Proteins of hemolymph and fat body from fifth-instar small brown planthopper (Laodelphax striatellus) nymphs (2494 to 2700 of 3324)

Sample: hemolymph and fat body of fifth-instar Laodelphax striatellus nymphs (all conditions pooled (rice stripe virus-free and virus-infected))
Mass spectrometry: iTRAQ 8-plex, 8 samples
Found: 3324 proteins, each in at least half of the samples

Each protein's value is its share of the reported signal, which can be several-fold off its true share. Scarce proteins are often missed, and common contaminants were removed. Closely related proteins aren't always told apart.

XP_022093655.1 V-type proton ATPase subunit D-like (Cluster-12470.0) from Acanthaster planci: 58 ppm; XP_022202845.1 microtubule-associated protein futsch-like isoform X2 (Cluster-7591.6199) from Nilaparvata lugens: 58 ppm; XP_022190607.1 nuclear export mediator factor NEMF homolog (Cluster-12858.0) from Nilaparvata lugens: 58 ppm; XP_022185149.1 tyrosine-protein phosphatase non-receptor type 23 (Cluster-7591.12518) from Nilaparvata lugens: 58 ppm; XP_022190371.1 peroxiredoxin-2-like (Cluster-7591.16392) from Nilaparvata lugens: 58 ppm; XP_022196293.1 nucleoporin NDC1 (Cluster-7591.8853) from Nilaparvata lugens: 58 ppm; XP_022201407.1 ras-like protein 2 (Cluster-7591.5510) from Nilaparvata lugens: 58 ppm; XP_022193097.1 uncharacterized protein LOC111051004 isoform X3 (Cluster-7591.18482) from Nilaparvata lugens: 58 ppm; XP_022202626.1 putative OPA3-like protein CG13603 (Cluster-7591.3753) from Nilaparvata lugens: 58 ppm; XP_022189771.1 protein purity of essence (Cluster-7591.20923) from Nilaparvata lugens: 58 ppm; XP_022201912.1 glyceraldehyde-3-phosphate dehydrogenase-like (Cluster-7591.23517) from Nilaparvata lugens: 58 ppm; XP_022189443.1 39S ribosomal protein L3, mitochondrial (Cluster-7591.7418) from Nilaparvata lugens: 57 ppm; XP_022205450.1 40S ribosomal protein S19 (Cluster-11380.0) from Nilaparvata lugens: 57 ppm; XP_022193528.1 actin-related protein 2..3 complex subunit 4 (Cluster-7591.9685) from Nilaparvata lugens: 57 ppm; XP_014237606.1 glutamic acid-rich protein-like (Cluster-2179.0) from Trichogramma pretiosum: 57 ppm; XP_023706657.1 exocyst complex component 3 isoform X2 (Cluster-7591.19197) from Cryptotermes secundus: 57 ppm; XP_022188583.1 sodium-independent sulfate anion transporter-like isoform X2 (Cluster-7591.12775) from Nilaparvata lugens: 57 ppm; XP_019642494.1 PREDICTED: 26S proteasome non-ATPase regulatory subunit 8-like isoform X1 (Cluster-9081.0) from Branchiostoma belcheri: 57 ppm; XP_022198598.1 mitochondrial import inner membrane translocase subunit Tim10 (Cluster-7591.14633) from Nilaparvata lugens: 57 ppm; XP_022196116.1 39S ribosomal protein L30, mitochondrial (Cluster-7591.11411) from Nilaparvata lugens: 57 ppm; XP_022206033.1 phospholipase D3 (Cluster-7591.3171) from Nilaparvata lugens: 57 ppm; sp_Q1K8F6_NAGS_NEUCR Amino-acid acetyltransferase, mitochondrial (arg-14) from Neurospora crassa: 57 ppm; EGG18519.1 heat shock protein Hsp20 domain-containing protein (Cluster-7591.22676) from Cavenderia fasciculata: 57 ppm; XP_018903474.1 PREDICTED: peptidyl-prolyl cis-trans isomerase-like 2 (Cluster-7591.14748) from Bemisia tabaci: 57 ppm; XP_022196754.1 tubulin--tyrosine ligase-like protein 12 (Cluster-7591.16592) from Nilaparvata lugens: 57 ppm; XP_022184032.1 TATA-binding protein-associated factor 172 (Cluster-7591.2369) from Nilaparvata lugens: 57 ppm; XP_022187837.1 mitogen-activated protein kinase kinase kinase 15 isoform X1 (Cluster-7591.15892) from Nilaparvata lugens: 57 ppm.
XP_022200251.1 protein Jumonji-like (Cluster-7591.22819) from Nilaparvata lugens: 57 ppm; PRP84077.1 6-phosphofructokinase ..predicted.. (Cluster-5735.0) from Planoprotostelium fungivorum: 57 ppm; XP_022208012.1 insulin-like growth factor-binding protein complex acid labile subunit (Cluster-7591.11709) from Nilaparvata lugens: 56 ppm; XP_022203743.1 villin-1-like (Cluster-7591.19490) from Nilaparvata lugens: 56 ppm; XP_022188710.1 cyclin-K (Cluster-7591.14340) from Nilaparvata lugens: 56 ppm; XP_022184375.1 peptidyl-prolyl cis-trans isomerase 6-like (Cluster-7591.11882) from Nilaparvata lugens: 56 ppm; Cluster-2499.0 from Anopheles gambiae: 56 ppm; XP_022190583.1 translocation protein SEC62 (Cluster-7591.17935) from Nilaparvata lugens: 56 ppm; XP_023703299.1 lysine--tRNA ligase isoform X1 (Cluster-7591.14877) from Cryptotermes secundus: 56 ppm; XP_022201299.1 cell cycle control protein 50A (Cluster-7591.20003) from Nilaparvata lugens: 56 ppm; KNC76276.1 hypothetical protein SARC_11214 (Cluster-9484.0) from Sphaeroforma arctica: 56 ppm; XP_022195952.1 serine..threonine-protein kinase N (Cluster-7591.19104) from Nilaparvata lugens: 56 ppm; KCV68049.1 hypothetical protein H696_05515 (Cluster-3439.0) from Fonticula alba: 56 ppm; XP_022194812.1 sterol regulatory element-binding protein cleavage-activating protein-like (Cluster-7591.20208) from Nilaparvata lugens: 56 ppm; ACK99534.1 putative RNA binding motif protein 8A (Cluster-3947.0) from Artemia franciscana: 56 ppm; XP_022186954.1 39S ribosomal protein L11, mitochondrial-like (Cluster-7591.10367) from Nilaparvata lugens: 56 ppm; XP_022204129.1 bystin-like (Cluster-7591.14095) from Nilaparvata lugens: 56 ppm; XP_022206641.1 E3 ubiquitin-protein ligase MARCH5-like isoform X1 (Cluster-7591.21145) from Nilaparvata lugens: 56 ppm; XP_022207978.1 BRCA1-associated protein (Cluster-7591.6244) from Nilaparvata lugens: 56 ppm; XP_021927066.1 CCR4-NOT transcription complex subunit 2 isoform X1 (Cluster-7591.20786) from Zootermopsis nevadensis: 56 ppm; XP_002680472.1 hypothetical protein NAEGRDRAFT_78713 (Cluster-9345.0) from Naegleria gruberi: 56 ppm; XP_022204764.1 ras-related protein RABF2b (Cluster-7591.7030) from Nilaparvata lugens: 56 ppm; XP_013161325.1 PREDICTED: putative subtilisin-like proteinase 1, partial (Cluster-3715.0) from Papilio xuthus: 56 ppm; AGC79110.1 sex-lethal (Cluster-7591.16027) from Nilaparvata lugens: 55 ppm; EEA06366.1 40S ribosomal protein S23, putative (Cluster-7781.0) from Cryptosporidium muris: 55 ppm; XP_021339565.1 60S ribosomal protein L5-like, partial (Cluster-9929.0) from Mizuhopecten yessoensis: 55 ppm; XP_022192331.1 ATP synthase lipid-binding protein, mitochondrial (Cluster-7591.11127) from Nilaparvata lugens: 55 ppm.
XP_002780315.1 acyl-coa dehydrogenase, putative (Cluster-5082.1) from Perkinsus marinus: 55 ppm; XP_022188005.1 uncharacterized protein LOC111046698 (Cluster-7591.10036) from Nilaparvata lugens: 55 ppm; AQT27190.1 putative N-acetylglucosamine kinase (Cluster-7591.11650) from Nilaparvata lugens: 55 ppm; XP_022207556.1 uncharacterized protein LOC111064175 (Cluster-7591.21701) from Nilaparvata lugens: 55 ppm; XP_784122.1 PREDICTED: glutaredoxin-related protein 5, mitochondrial-like (Cluster-10793.0) from Strongylocentrotus purpuratus: 55 ppm; XP_022196124.1 stromal membrane-associated protein 1 (Cluster-7591.19307) from Nilaparvata lugens: 55 ppm; XP_022187199.1 2-methoxy-6-polyprenyl-1,4-benzoquinol methylase, mitochondrial-like (Cluster-4615.0) from Nilaparvata lugens: 55 ppm; XP_022188859.1 protein Mo25 isoform X1 (Cluster-7591.18462) from Nilaparvata lugens: 55 ppm; XP_022198681.1 muscle-specific protein 20-like isoform X1 (Cluster-7591.10122) from Nilaparvata lugens: 55 ppm; XP_022192029.1 protein ABHD17B-like (Cluster-7591.18627) from Nilaparvata lugens: 55 ppm; XP_022188674.1 ADP-ribosylation factor-related protein 1 (Cluster-7591.20780) from Nilaparvata lugens: 55 ppm; XP_002675698.1 hypothetical protein NAEGRDRAFT_80200 (Cluster-952.0) from Naegleria gruberi: 55 ppm; XP_022200608.1 14 kDa phosphohistidine phosphatase-like isoform X2 (Cluster-7591.13764) from Nilaparvata lugens: 55 ppm; XP_022199377.1 annexin B9-like (Cluster-7591.11744) from Nilaparvata lugens: 55 ppm; EKC17230.1 Eukaryotic initiation factor 4A-II, partial (Cluster-9902.2) from Crassostrea gigas: 55 ppm; CAK78348.1 unnamed protein product (Cluster-10528.0) from Paramecium tetraurelia: 55 ppm; XP_022199878.1 2',5'-phosphodiesterase 12 isoform X1 (Cluster-7591.5346) from Nilaparvata lugens: 54 ppm; XP_022183860.1 cytochrome P450 4C1-like (Cluster-7591.6134) from Nilaparvata lugens: 54 ppm; XP_022188688.1 ribosomal RNA processing protein 1 homolog (Cluster-7591.22083) from Nilaparvata lugens: 54 ppm; XP_022188760.1 nuclear pore complex protein Nup93-like (Cluster-7591.21971) from Nilaparvata lugens: 54 ppm; XP_022207853.1 alpha-taxilin-like isoform X4 (Cluster-7591.12587) from Nilaparvata lugens: 54 ppm; EER19998.1 translation initiation factor if-2, putative (Cluster-5686.0) from Perkinsus marinus: 54 ppm; XP_022205053.1 LOW QUALITY PROTEIN: elongation factor 1-beta-like (Cluster-4015.0) from Nilaparvata lugens: 54 ppm; XP_022196032.1 cytochrome b reductase 1 (Cluster-7591.8499) from Nilaparvata lugens: 54 ppm; KDR11094.1 Glycylpeptide N-tetradecanoyltransferase 1 (Cluster-7591.12785) from Zootermopsis nevadensis: 54 ppm; XP_022190360.1 maternal protein exuperantia (Cluster-7591.14230) from Nilaparvata lugens: 54 ppm; EFX85880.1 hypothetical protein DAPPUDRAFT_20224, partial (Cluster-4245.1) from Daphnia pulex: 54 ppm.
XP_002116873.1 expressed hypothetical protein (Cluster-11221.0) from Trichoplax adhaerens: 54 ppm; XP_022184389.1 2-Cys peroxiredoxin BAS1, chloroplastic-like isoform X2 (Cluster-7591.12248) from Nilaparvata lugens: 54 ppm; XP_022194428.1 protein croquemort-like isoform X1 (Cluster-7591.17961) from Nilaparvata lugens: 54 ppm; XP_022201390.1 differentially expressed in FDCP 6 homolog, partial (Cluster-7591.22363) from Nilaparvata lugens: 54 ppm; XP_022186830.1 LOW QUALITY PROTEIN: CCR4-NOT transcription complex subunit 3-like (Cluster-7591.14861) from Nilaparvata lugens: 54 ppm; PNF20517.1 Derlin-2 (Cluster-7591.14667) from Cryptotermes secundus: 54 ppm; XP_022190707.1 mitochondrial ubiquitin ligase activator of nfkb 1 (Cluster-7591.4818) from Nilaparvata lugens: 54 ppm; XP_003387596.1 PREDICTED: actin-related protein 2-B (Cluster-1209.1) from Amphimedon queenslandica: 54 ppm; XP_022194440.1 ADP-dependent glucokinase (Cluster-7591.5241) from Nilaparvata lugens: 54 ppm; XP_022195735.1 hormone-sensitive lipase isoform X1 (Cluster-7591.20690) from Nilaparvata lugens: 54 ppm; XP_022199691.1 scavenger receptor class B member 1-like isoform X2 (Cluster-7591.15451) from Nilaparvata lugens: 54 ppm; XP_023712295.1 cysteine sulfinic acid decarboxylase (Cluster-7591.16407) from Cryptotermes secundus: 53 ppm; KCV71357.1 hypothetical protein H696_02304 (Cluster-3023.0) from Fonticula alba: 53 ppm; XP_022199056.1 protein transport protein Sec24A isoform X1 (Cluster-3865.0) from Nilaparvata lugens: 53 ppm; XP_022184801.1 rho guanine nucleotide exchange factor 7 isoform X1 (Cluster-7591.19843) from Nilaparvata lugens: 53 ppm; XP_022190652.1 zinc transporter 9-like (Cluster-7591.17946) from Nilaparvata lugens: 53 ppm; XP_022199393.1 senecionine N-oxygenase-like (Cluster-7591.13025) from Nilaparvata lugens: 53 ppm; XP_022206739.1 mitochondrial import receptor subunit TOM20 homolog, partial (Cluster-7591.11561) from Nilaparvata lugens: 53 ppm; XP_022204025.1 etoposide-induced protein 2.4 homolog isoform X1 (Cluster-7591.16339) from Nilaparvata lugens: 53 ppm; AID60360.1 trypsin-26 (Cluster-9786.0) from Nilaparvata lugens: 53 ppm; XP_005105307.1 PREDICTED: AN1-type zinc finger protein 1-like (Cluster-10692.0) from Aplysia californica: 53 ppm; XP_022189771.1 protein purity of essence (Cluster-6686.0) from Nilaparvata lugens: 53 ppm; XP_022192195.1 LOW QUALITY PROTEIN: slit homolog 1 protein (Cluster-7591.18894) from Nilaparvata lugens: 53 ppm; XP_022204486.1 60S ribosomal protein L16 isoform X2 (Cluster-7591.12678) from Nilaparvata lugens: 53 ppm; XP_022188198.1 3-oxoacyl-[acyl-carrier-protein] synthase, mitochondrial-like (Cluster-7591.6668) from Nilaparvata lugens: 53 ppm; XP_022199980.1 mitochondrial carrier protein Rim2 (Cluster-7591.22860) from Nilaparvata lugens: 53 ppm; XP_022188534.1 uncharacterized protein LOC111047168 (Cluster-7591.17399) from Nilaparvata lugens: 53 ppm.
XP_021364766.1 argininosuccinate lyase-like (Cluster-3425.0) from Mizuhopecten yessoensis: 53 ppm; XP_022185033.1 reversion-inducing cysteine-rich protein with Kazal motifs (Cluster-7591.17377) from Nilaparvata lugens: 53 ppm; XP_022194536.1 tyrosine-protein phosphatase non-receptor type 9 (Cluster-11611.1) from Nilaparvata lugens: 53 ppm; XP_022085301.1 glutamate--cysteine ligase regulatory subunit-like isoform X2 (Cluster-4702.0) from Acanthaster planci: 53 ppm; XP_022186537.1 sphingomyelin phosphodiesterase 4-like isoform X2 (Cluster-5395.1) from Nilaparvata lugens: 53 ppm; XP_022203776.1 alpha-tocopherol transfer protein-like (Cluster-7591.3909) from Nilaparvata lugens: 53 ppm; AIN44112.1 ATP-binding cassette sub-family G member 4-like protein (Cluster-7591.15453) from Laodelphax striatellus: 52 ppm; XP_022194266.1 SPRY domain-containing protein 7 (Cluster-7591.5352) from Nilaparvata lugens: 52 ppm; XP_022189614.1 ubiquitin-conjugating enzyme E2 J2 (Cluster-7591.20814) from Nilaparvata lugens: 52 ppm; XP_022198325.1 vigilin (Cluster-7591.15338) from Nilaparvata lugens: 52 ppm; XP_022201981.1 CCHC-type zinc finger protein CG3800 (Cluster-7591.18887) from Nilaparvata lugens: 52 ppm; XP_022196889.1 sodium..hydrogen exchanger 9B2-like isoform X1 (Cluster-9393.0) from Nilaparvata lugens: 52 ppm; XP_022191092.1 ankyrin-3-like (Cluster-7591.18171) from Nilaparvata lugens: 52 ppm; XP_017769419.1 PREDICTED: 2-oxoisovalerate dehydrogenase subunit beta, mitochondrial (Cluster-7591.3331) from Nicrophorus vespilloides: 52 ppm; XP_022198859.1 FK506-binding protein 15-like isoform X1 (Cluster-8096.0) from Nilaparvata lugens: 52 ppm; XP_022193163.1 HIG1 domain family member 2A, mitochondrial (Cluster-9251.0) from Nilaparvata lugens: 52 ppm; XP_020615643.1 F-actin-capping protein subunit alpha-2-like (Cluster-3195.0) from Orbicella faveolata: 52 ppm; KER25927.1 hypothetical protein T265_06731 (Cluster-10702.0) from Opisthorchis viverrini: 52 ppm; XP_022801905.1 protein lifeguard 4-like (Cluster-10678.0) from Stylophora pistillata: 52 ppm; XP_022194786.1 uncharacterized protein LOC111052436 (Cluster-7591.8880) from Nilaparvata lugens: 52 ppm; XP_014280125.1 cuticle protein 7-like (Cluster-7591.11322) from Halyomorpha halys: 52 ppm; XP_022202406.1 putative oxidoreductase GLYR1 homolog (Cluster-7591.8307) from Nilaparvata lugens: 52 ppm; XP_022166801.1 ATP-dependent helicase brm isoform X1 (Cluster-7591.19869) from Myzus persicae: 52 ppm; XP_022185601.1 ER membrane protein complex subunit 2-like (Cluster-7591.8677) from Nilaparvata lugens: 52 ppm; KCV71465.1 V-type proton ATPase subunit B (Cluster-8749.0) from Fonticula alba: 52 ppm; XP_022195706.1 ADP-ribosylation factor-like protein 6-interacting protein 1 (Cluster-7591.7957) from Nilaparvata lugens: 52 ppm; XP_022207654.1 THO complex subunit 6 homolog (Cluster-6622.0) from Nilaparvata lugens: 52 ppm.
XP_013379493.1 threonine--tRNA ligase, cytoplasmic isoform X3 (Cluster-9882.0) from Lingula anatina: 52 ppm; AGU16452.1 cytochrome P450 CYP306A1 (Cluster-7591.21848) from Laodelphax striatellus: 52 ppm; XP_018908393.1 PREDICTED: elongation of very long chain fatty acids protein AAEL008004-like (Cluster-7591.14211) from Bemisia tabaci: 52 ppm; XP_022194528.1 uncharacterized protein LOC111052168, partial (Cluster-7591.21091) from Nilaparvata lugens: 51 ppm; XP_021375953.1 zinc finger protein ZPR1-like (Cluster-9656.1) from Mizuhopecten yessoensis: 51 ppm; EEN69904.1 hypothetical protein BRAFLDRAFT_277494 (Cluster-5494.1) from Branchiostoma floridae: 51 ppm; GAV05297.1 hypothetical protein RvY_15452 (Cluster-5590.0) from Ramazzottius varieornatus: 51 ppm; XP_022188996.1 C2 domain-containing protein 5 (Cluster-7327.0) from Nilaparvata lugens: 51 ppm; XP_022196271.1 eukaryotic translation initiation factor 4E type 3-like (Cluster-7591.13815) from Nilaparvata lugens: 51 ppm; XP_022189582.1 ATP-dependent RNA helicase DDX54 (Cluster-7591.17692) from Nilaparvata lugens: 51 ppm; XP_022183854.1 ATP-dependent RNA helicase A (Cluster-10618.0) from Nilaparvata lugens: 51 ppm; PSN32444.1 Rab GDP dissociation inhibitor alpha (Cluster-10341.0) from Blattella germanica: 51 ppm; EMH76654.1 ribosomal protein S4, putative (Cluster-2393.0) from Entamoeba histolytica: 51 ppm; XP_022196212.1 uncharacterized protein LOC111053601 isoform X1 (Cluster-7591.16530) from Nilaparvata lugens: 51 ppm; XP_022206955.1 GA-binding protein subunit beta-2 isoform X1 (Cluster-7591.14967) from Nilaparvata lugens: 51 ppm; XP_004342159.1 hypothetical protein ACA1_113950 (Cluster-6245.0) from Acanthamoeba castellanii: 51 ppm; CDW60985.1 Clp N and AAA 2 and AAA domain containing protein, partial (Cluster-9591.1) from Trichuris trichiura: 51 ppm; XP_022202483.1 beta-parvin (Cluster-7591.19460) from Nilaparvata lugens: 51 ppm; XP_023721821.1 pre-mRNA-processing factor 39-like isoform X3 (Cluster-7591.2533) from Cryptotermes secundus: 51 ppm; XP_022200902.1 serine--tRNA synthetase-like protein Slimp (Cluster-7591.4963) from Nilaparvata lugens: 51 ppm; XP_022202632.1 protein brown-like, partial (Cluster-11279.0) from Nilaparvata lugens: 51 ppm; XP_021932801.1 dyslexia-associated protein KIAA0319-like protein isoform X3 (Cluster-11636.0) from Zootermopsis nevadensis: 51 ppm; XP_021934036.1 ATP-dependent RNA helicase DHX8 isoform X2 (Cluster-7591.13881) from Zootermopsis nevadensis: 50 ppm; XP_017462777.1 PREDICTED: clathrin light chain-like, partial (Cluster-5396.0) from Rhagoletis zephyria: 50 ppm; XP_022190528.1 uncharacterized protein LOC111048857 (Cluster-7591.762) from Nilaparvata lugens: 50 ppm; XP_022205409.1 centromere..kinetochore protein zw10 homolog (Cluster-7591.22556) from Nilaparvata lugens: 50 ppm; XP_022189147.1 luc7-like protein 3 (Cluster-7591.8071) from Nilaparvata lugens: 50 ppm.
XP_009058763.1 hypothetical protein LOTGIDRAFT_217865 (Cluster-7249.0) from Lottia gigantea: 50 ppm; XP_022206324.1 ras GTPase-activating protein-binding protein 2-like (Cluster-7591.11454) from Nilaparvata lugens: 50 ppm; XP_022202788.1 eukaryotic translation initiation factor 4E-binding protein Mextli isoform X1 (Cluster-7591.13986) from Nilaparvata lugens: 50 ppm; XP_022197609.1 GPI transamidase component PIG-T (Cluster-7591.5886) from Nilaparvata lugens: 50 ppm; XP_022187971.1 ubiquitin-conjugating enzyme E2-17 kDa (Cluster-7591.10774) from Nilaparvata lugens: 50 ppm; XP_022191038.1 presenilin-1 (Cluster-7591.12333) from Nilaparvata lugens: 50 ppm; XP_022194823.1 reticulon-4-interacting protein 1 homolog, mitochondrial-like (Cluster-7591.20699) from Nilaparvata lugens: 50 ppm; XP_022188690.1 syntaxin-5 (Cluster-7591.3704) from Nilaparvata lugens: 50 ppm; XP_022196512.1 splicing factor 3A subunit 3 (Cluster-7591.20043) from Nilaparvata lugens: 50 ppm; XP_022190686.1 bromodomain adjacent to zinc finger domain protein 1A-like (Cluster-7591.16267) from Nilaparvata lugens: 50 ppm; XP_022186949.1 haloacid dehalogenase-like hydrolase domain-containing protein 2 (Cluster-7591.19114) from Nilaparvata lugens: 50 ppm; XP_022200335.1 uncharacterized protein LOC111057204 (Cluster-7591.18833) from Nilaparvata lugens: 50 ppm; XP_022204374.1 probable tRNA N6-adenosine threonylcarbamoyltransferase (Cluster-7591.1293) from Nilaparvata lugens: 50 ppm; XP_022190456.1 histone deacetylase complex subunit SAP18 (Cluster-7591.7152) from Nilaparvata lugens: 50 ppm; XP_022195485.1 uncharacterized protein LOC111052965 (Cluster-7591.11496) from Nilaparvata lugens: 50 ppm; XP_022192041.1 PC4 and SFRS1-interacting protein (Cluster-7591.13715) from Nilaparvata lugens: 50 ppm; XP_022206584.1 protein virilizer-like, partial (Cluster-7591.21155) from Nilaparvata lugens: 50 ppm; PRP81445.1 hypothetical protein PROFUN_10975 (Cluster-5902.0) from Planoprotostelium fungivorum: 50 ppm; XP_022199156.1 trehalase isoform X1 (Cluster-7591.18355) from Nilaparvata lugens: 49 ppm; XP_022187380.1 host cell factor 1-like (Cluster-7591.6915) from Nilaparvata lugens: 49 ppm; XP_009054676.1 hypothetical protein LOTGIDRAFT_227373 (Cluster-6471.1) from Lottia gigantea: 49 ppm; XP_022207522.1 uncharacterized protein LOC111064147 (Cluster-7591.1796) from Nilaparvata lugens: 49 ppm; XP_022191237.1 histone acetyltransferase type B catalytic subunit-like (Cluster-7591.7696) from Nilaparvata lugens: 49 ppm; XP_022202505.1 protein P21-like (Cluster-7591.7094) from Nilaparvata lugens: 49 ppm; BAQ02359.1 sugar transporter (Cluster-7591.13718) from Nilaparvata lugens: 49 ppm; XP_022194379.1 COP9 signalosome complex subunit 7 (Cluster-7591.8392) from Nilaparvata lugens: 49 ppm; XP_022191041.1 probable elongator complex protein 2 (Cluster-7591.20679) from Nilaparvata lugens: 49 ppm.
XP_023724449.1 palmitoyltransferase ZDHHC2 isoform X3 (Cluster-7591.23102) from Cryptotermes secundus: 49 ppm; PSN40265.1 Protein phosphatase 1L (Cluster-7591.23751) from Blattella germanica: 49 ppm; XP_022189664.1 double-strand break repair protein MRE11 (Cluster-7591.3045) from Nilaparvata lugens: 49 ppm; XP_022197656.1 ankyrin repeat and SOCS box protein 3-like (Cluster-7591.2798) from Nilaparvata lugens: 49 ppm; XP_021968218.1 protein SGT1 homolog (Cluster-4601.0) from Folsomia candida: 49 ppm; XP_022197058.1 exportin-5-like (Cluster-7591.12791) from Nilaparvata lugens: 49 ppm; KDR16890.1 FK506-binding protein 2 (Cluster-7591.9282) from Zootermopsis nevadensis: 49 ppm; XP_022198953.1 ADP-ribosylation factor GTPase-activating protein 1 (Cluster-7591.15360) from Nilaparvata lugens: 49 ppm; XP_022185065.1 aquaporin-like (Cluster-7591.9945) from Nilaparvata lugens: 48 ppm; sp_O59799_YJV1_SCHPO Coiled-coil-helix-coiled-coil-helix domain-containing protein C550.01c (SPCC550.01c) from Schizosaccharomyces pombe: 48 ppm; XP_022190992.1 mitochondrial intermediate peptidase (Cluster-7591.2252) from Nilaparvata lugens: 48 ppm; XP_022194466.1 polyadenylate-binding protein 2 (Cluster-7591.11013) from Nilaparvata lugens: 48 ppm; XP_022198035.1 polypeptide N-acetylgalactosaminyltransferase 35A-like (Cluster-7591.16849) from Nilaparvata lugens: 48 ppm; XP_022199637.1 NAD-dependent protein deacylase Sirt4 (Cluster-7591.5083) from Nilaparvata lugens: 48 ppm; XP_022188657.1 peroxisomal acyl-coenzyme A oxidase 3-like isoform X1 (Cluster-7591.19651) from Nilaparvata lugens: 48 ppm; XP_022184797.1 LOW QUALITY PROTEIN: DNA-directed RNA polymerases I and III subunit RPAC1-like (Cluster-7591.22903) from Nilaparvata lugens: 48 ppm; BAD15111.1 cathepsin D (Cluster-7620.0) from Todarodes pacificus: 48 ppm; XP_022201582.1 nascent polypeptide-associated complex subunit alpha (Cluster-7591.10563) from Nilaparvata lugens: 48 ppm.